## Cer 20:0;O2/26:0

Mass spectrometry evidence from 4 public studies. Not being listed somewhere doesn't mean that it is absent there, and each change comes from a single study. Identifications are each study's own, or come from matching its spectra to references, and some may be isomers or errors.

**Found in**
stool (Homo sapiens): 1 study
RCC4 cells (Homo sapiens): 1 study
feces (Mus musculus): 1 study
lung (Mus musculus): 1 study